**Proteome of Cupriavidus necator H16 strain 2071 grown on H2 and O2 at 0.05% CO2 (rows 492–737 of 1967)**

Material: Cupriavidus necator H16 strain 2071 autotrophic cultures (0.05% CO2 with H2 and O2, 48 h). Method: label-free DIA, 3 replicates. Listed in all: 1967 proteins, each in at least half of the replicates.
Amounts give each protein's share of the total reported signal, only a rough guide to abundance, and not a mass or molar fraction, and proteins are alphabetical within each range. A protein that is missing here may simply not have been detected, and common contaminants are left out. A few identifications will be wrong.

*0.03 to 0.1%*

| gene | protein name |
| --- | --- |
| acoB | Acetoin:2,6-dichlorophenolindophenol oxidoreductase subunit beta |
| acrA8 | Cation/multidrug efflux system, mebrane-fusion component |
| argF | Ornithine carbamoyltransferase |
| aroB | 3-dehydroquinate synthase |
| bamD | Outer membrane protein assembly factor BamD |
| bfr2 | Bacterioferritin |
| cadA | Putative heavy metal efflux P-type ATPase |
| ccoO | Cbb3-type cytochrome oxidase, monoheme subunit II |
| ccoP | Cbb3-type cytochrome c oxidase subunit |
| clpP | ATP-dependent Clp protease proteolytic subunit |
| copB | Copper resistance protein B, copper extruder |
| coxM1 | Carbon monoxide dehydrogenase homolog, medium chain |
| cphA' | Cyanophycin synthetase |
| cysK1 | Cysteine synthase |
| cysN1 | Sulfate adenylyltransferase |
| dat | Aminotransferase class IV (Putative D-alanine transaminase) |
| der | GTPase Der |
| dksA1 | RNA polymerase-binding transcription factor DksA |
| dnaJ | Chaperone protein DnaJ |
| dnaX | DNA polymerase III subunit gamma/tau |
| dxs | 1-deoxy-D-xylulose-5-phosphate synthase |
| fbp1 | Fructose-1,6-bisphosphatase class 1 1 |
| fimV | Tfp pilus assembly protein FimV |
| ftsH | ATP-dependent zinc metalloprotease FtsH |
| gdhA2 | Glutamate dehydrogenase |
| glcE | 2-Hydroxy-acid oxidase, FAD-binding subunit |
| glgE | Alpha-1,4-glucan:maltose-1-phosphate maltosyltransferase |
| glmU | Bifunctional protein GlmU |
| gshB | Glutathione synthetase |
| H16_A0186 | Hydroxymethylglutaryl-CoA lyase |
| H16_A0246 | Methylenetetrahydrofolate reductase |
| H16_A0252 | Glutathione S-transferase |
| H16_A0402 | Single-stranded DNA-binding protein |
| H16_A0443 | ABC-type transporter, ATPase and permease components |
| H16_A0454 | Hypothetical membrane associated protein |
| H16_A0669 | Putative tyrosine-protein phosphatase H16_A0669 |
| H16_A0917 | Predicted ATPase |
| H16_A0922 | 2-Polyprenyl-6-methoxyphenol hydroxylase or related FAD-dependent oxidoreductase |
| H16_A1040 | Potassium binding protein Kbp |
| H16_A1090 | Glutathione S-transferase |
| H16_A1098 | Glutathione hydrolase proenzyme |
| H16_A1328 | TRAP-type transporter, periplasmic component |
| H16_A1602 | Arylsulfatase A or related enzyme |
| H16_A1921 | ABC-type transporter, duplicated ATPase domains:Drug RA1 family |
| H16_A2353 | Predicted phosphoribosyltransferase |
| H16_A2374 | Metallopeptidase, M23B subfamily |
| H16_A2449 | Predicted RNA-binding protein containing KH domain |
| H16_A2491 | DUF262 domain-containing protein |
| H16_A2536 | Uncharacterized protein, possibly involved in utilization of glycolate and propanediol |
| H16_A2902 | Methyltransf_21 domain-containing protein |
| H16_A2940 | Ferredoxin |
| H16_A3233 | DGQHR domain-containing protein |
| H16_A3441 | Penicillin-binding protein 1A |
| H16_A3448 | Uncharacterized protein conserved in bacteria |
| H16_A3519 | Universal stress protein |
| H16_A3629 | Tetratricopeptide repeat protein |
| H16_B0193 | Transcriptional regulator, PspF-family |
| H16_B0766 | Probable extra-cytoplasmic solute receptor |
| H16_B1148 | Acyl-CoA synthetase |
| H16_B1405 | CMD domain-containing protein |
| H16_B1721 | Periplasmic glucan biosynthesis protein |
| H16_B2053 | Conserved hypothetical membrane protein |
| H16_B2071 | Conserved hypothetical membrane protein |
| H16_B2204 | Glyco_hydro_114 domain-containing protein |
| H16_B2239 | Alkyl hydroperoxide reductase C |
| H16_B2496 | 3-Oxoacyl-[acyl-carrier protein] reductase |
| hemB | Delta-aminolevulinic acid dehydratase |
| hemXD | Two domain protein: Uroporphyrinogen-III synthase/methylase |
| hfq | RNA-binding protein Hfq |
| hisA | 1-(5-phosphoribosyl)-5-[(5-phosphoribosylamino)methylideneamino] imidazole-4-carboxamide isomerase |
| hisB | Imidazoleglycerol-phosphate dehydratase |
| hoxJ | Histidine kinase |
| hutG1 | N-Formylglutamate amidohydrolase |
| ilvA | L-threonine dehydratase |
| ispH | 4-hydroxy-3-methylbut-2-enyl diphosphate reductase |
| kdsA | 2-dehydro-3-deoxyphosphooctonate aldolase |
| ldh | L-lactate dehydrogenase |
| lolA | Outer-membrane lipoprotein carrier protein |
| lpdaA | Dihydrolipoamide dehydrogenase (E3 component of pyruvate or 2-oxoglutarate DH-complexes) |
| metB | O-succinylhomoserine sulfhydrylase |
| mgsA | Methylglyoxal synthase |
| mscL | Large-conductance mechanosensitive channel |
| murC1 | UDP-N-acetylmuramate--L-alanyl-gamma-D-glutamyl-meso-2,6-diaminoheptandioate ligase |
| nagZ | Beta-hexosaminidase |
| nrdJ | Vitamin B12-dependent ribonucleotide reductase |
| paaH2 | 3-Hydroxyacyl-CoA dehydrogenase |
| parE | DNA topoisomerase 4 subunit B |
| pgi | Glucose-6-phosphate isomerase |
| PHG126 | Probable ferrisiderophore receptor protein, TonB dependent |
| prpE | Propionate-CoA ligase |
| pxpA | 5-oxoprolinase subunit A |
| pyrE | Orotate phosphoribosyltransferase |
| qcrA | Ubiquinol-cytochrome c reductase iron-sulfur subunit |
| rplX | Large ribosomal subunit protein uL24 |
| rpmA | Large ribosomal subunit protein bL27 |
| rpsT | 30S ribosomal protein S20 |
| rsfS | Ribosomal silencing factor RsfS |
| selO | Protein adenylyltransferase SelO |
| serC | Phosphoserine aminotransferase |
| thrC | Threonine synthase |
| uvrD2 | DNA helicase |

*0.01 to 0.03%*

| gene | name |
| --- | --- |
| abmA | 2-Aminobenzoyl-CoA monooxygenase/reductase |
| abmD | Putative acyl-CoA dehydrogenase |
| abmG | 2-Aminobenzoate-CoA ligase |
| accA | Acetyl-coenzyme A carboxylase carboxyl transferase subunit alpha |
| acoA | Acetoin:2,6-dichlorophenolindophenol oxidoreductase subunit alpha |
| acoC | Dihydrolipoyllysine-residue acetyltransferase component of acetoin cleaving system |
| aidB | Acyl-CoA dehydrogenase, short-chain specific (Probable AidB protein) |
| aroG1 | Phospho-2-dehydro-3-deoxyheptonate aldolase |
| atpH | ATP synthase subunit delta |
| bamE | Outer membrane protein assembly factor BamE |
| bkdB | Dihydrolipoamide acetyltransferase component of pyruvate dehydrogenase complex |
| cafA1 | Ribonuclease G and E |
| cbbZP | Phosphoglycolate phosphatase, plasmid |
| cpaB2 | Flp pilus assembly protein CpaB |
| cpaC2 | Flp pilus assembly protein, secretin |
| cpoB | Cell division coordinator CpoB |
| cysP | ABC-type transporter, periplasmic component: SulT family |
| cysS | Cysteine--tRNA ligase |
| dapB | 4-hydroxy-tetrahydrodipicolinate reductase |
| dapE | Succinyl-diaminopimelate desuccinylase |
| dld | D-Lactate dehydrogenase (Cytochrome) |
| dnaG | DNA primase |
| edd2 | Phosphogluconate dehydratase |
| fabD | Malonyl CoA-acyl carrier protein transacylase |
| fdoH | Formate dehydrogenase beta subunit |
| ffh | Signal recognition particle protein |
| gcdH | Glutaryl-CoA dehydrogenase |
| gloA1 | Lactoylglutathione lyase |
| gutQ | Predicted sugar phosphate isomerase involved in capsule formation |
| H16_A0062 | Inosine-5'-monophosphate dehydrogenase |
| H16_A0139 | Ferritin-like domain-containing protein |
| H16_A0147 | Predicted hydrolase or acyltransferase (Alpha/beta hydrolase superfamily) |
| H16_A0172 | Acyl-CoA dehydrogenase, short-chain specific |
| H16_A0185 | D-3-Phosphoglycerate dehydrogenase |
| H16_A0258 | Short chain dehydrogenase |
| H16_A0333 | Rhodanese-related sulfurtransferase |
| H16_A0355 | Pirin-like protein |
| H16_A0388 | Lipopolysaccharide export system ATP-binding protein LptB |
| H16_A0461 | 3-hydroxyacyl-CoA dehydrogenase |
| H16_A0492 | Phospholipid-binding protein |
| H16_A0743 | Short chain dehydrogenase |
| H16_A0813 | Lipoprotein |
| H16_A0904 | ABC-type transporter, ATPase and permease components: LipidE family |
| H16_A0990 | Outer membrane protein and related peptidoglycan-associated (Lipo)proteins |
| H16_A1014 | Adenine deaminase |
| H16_A1068 | Acyl-CoA dehydrogenase |
| H16_A1104 | Aspartate/tyrosine/aromatic aminotransferase |
| H16_A1207 | Uncharacterized conserved protein |
| H16_A1312 | Lysophospholipase |
| H16_A1325 | Short chain dehydrogenase |
| H16_A1365 | DUF1488 domain-containing protein |
| H16_A1425 | dTDP-glucose 4-6-dehydratase |
| H16_A1465 | Acetylornithine deacetylase/Succinyl-diaminopimelate desuccinylase or related deacylase |
| H16_A1528 | Acetyl-CoA acetyltransferase |
| H16_A1533 | Putative NADP-dependent oxidoreductase yncB |
| H16_A1676 | NADPH-dependent FMN reductase |
| H16_A2036 | Membrane protease subunits, stomatin/prohibitin homologs |
| H16_A2039 | Putative phosphoenolpyruvate synthase regulatory protein |
| H16_A2162 | Probable extra-cytoplasmic solute receptor |
| H16_A2231 | Acetolactate synthase large subunit |
| H16_A2290 | Acyl carrier protein phosphodiesterase |
| H16_A2362 | Ancillary SecYEG translocon subunit |
| H16_A2496 | Amidase related to nicotinamidase,Isochorismatase family |
| H16_A2640 | DUF2863 family protein |
| H16_A2891 | Protoporphyrinogen oxidase |
| H16_A2914 | Pyrimidine operon attenuation protein/uracil phosphoribosyltransferase |
| H16_A3024 | 2-Polyprenylphenol hydroxylase |
| H16_A3132 | Response regulator containing an atypical phosphorylation pocket |
| H16_A3163 | Transcriptional regulator, Exoribonuclease II-family |
| H16_A3176 | Carbohydrate kinase, PfkB family |
| H16_A3181 | DUF2147 domain-containing protein |
| H16_A3267 | Glutathione-dependent peroxiredoxin |
| H16_A3292 | Molybdopterin oxidoreductase |
| H16_A3401 | Periplasmic serine endoprotease DegP-like |
| H16_A3451 | Cytochrome c553 |
| H16_A3588 | Putative peptidase, M20A subfamily |
| H16_B0061 | ABC-type transporter, periplasmic component |
| H16_B0102 | Ferredoxin--NADP(+) reductase |
| H16_B0314 | Transcriptional regulator, GntR-family |
| H16_B0701 | UPF0229 protein H16_B0701 |
| H16_B0946 | Predicted iron-dependent peroxidase |
| H16_B1096 | Putative peptidase, M20A subfamily |
| H16_B1103 | Putative phospholipid-binding protein |
| H16_B1211 | Amino acid aldolase or racemase |
| H16_B1639 | Predicted pyridoxal phosphate-dependent enzyme apparently involved in regulation of cell wall biogen |
| H16_B1911 | Elongation factor G |
| H16_B2168 | Flavonol reductase/cinnamoyl-CoA reductase |
| H16_B2256 | H-NS-like DNA-binding protein |
| hemY | Uncharacterized enzyme of heme biosynthesis |
| hisF | Imidazole glycerol phosphate synthase subunit HisF |
| hoxW | [NiFe] hydrogenase (HoxH-specific) C-terminal protease |
| hpf | Ribosome hibernation promoting factor |
| hprK | HPr kinase/phosphorylase |
| hscA | Chaperone protein HscA homolog |
| hslJ | Heat shock protein |
| hslV | ATP-dependent protease subunit HslV |
| hypE | Carbamoyl dehydratase HypE |
| ibpA2 | Molecular chaperone, HSP20 family |
| ilvH | Acetolactate synthase small subunit |
| infC | Translation initiation factor IF-3 |
| ispG | 4-hydroxy-3-methylbut-2-en-1-yl diphosphate synthase (flavodoxin) |
| kbl | 2-amino-3-ketobutyrate coenzyme A ligase |
| kynU | Kynureninase |
| lapB | Lipopolysaccharide assembly protein B |
| leuB3 | 3-isopropylmalate dehydrogenase |
| leuD | 3-isopropylmalate dehydratase small subunit |
| livG1 | ABC-type transporter, ATPase component: HAAT family |
| livG2 | ABC-type transporter, ATPase component: HAAT family |
| mnmE | tRNA modification GTPase MnmE |
| msrA | Peptide methionine sulfoxide reductase MsrA |
| murE | UDP-N-acetylmuramoyl-L-alanyl-D-glutamate--2,6-diaminopimelate ligase |
| norA2 | NorA2 protein (NorA2) |
| paaL1 | Phenylacetate-coenzyme A ligase |
| parB | Putative partitioning protein |
| pcaCD | 3-Oxoadipate enol-lactone hydrolase/4-carboxymuconolactone decarboxylase |
| phaP2 | Phasin |
| phcA | Transcriptional regulator, LysR-family |
| pheA | Bifunctional chorismate mutase/prephenate dehydratase |
| PHG264 | Hemerythrin domain-containing protein |
| pncB | Nicotinate phosphoribosyltransferase |
| ppiA | Peptidyl-prolyl cis-trans isomerase |
| ppx | Exopolyphosphatase |
| purT | Formate-dependent phosphoribosylglycinamide formyltransferase |
| purU | Formyltetrahydrofolate deformylase |
| pyrC | Dihydroorotase |
| pyrD | Dihydroorotate dehydrogenase (quinone) |
| ribD | Riboflavin biosynthesis protein RibD |
| ribH | 6,7-dimethyl-8-ribityllumazine synthase |
| rpe | Ribulose-phosphate 3-epimerase |
| rpiA | Ribose-5-phosphate isomerase A |
| rplL | Large ribosomal subunit protein bL12 |
| rplT | Large ribosomal subunit protein bL20 |
| rseB | Negative regulator of sigma24 activity |
| rsmH | Ribosomal RNA small subunit methyltransferase H |
| sco2 | Cytochrome oxidase assembly protein, Sco1/SenC family |
| sdhC | Succinate dehydrogenase cytochrome b556 subunit |
| serS | Serine--tRNA ligase |
| tal | Transaldolase |
| thiE | Thiamine monophosphate synthase |
| thyA | Thymidylate synthase |
| tpiA | Triosephosphate isomerase |
| trpA | Tryptophan synthase alpha chain |
| trpE | Anthranilate synthase component 1 |
| ugd | UDP-glucose 6-dehydrogenase |
| zwf3 | Glucose-6-phosphate 1-dehydrogenase |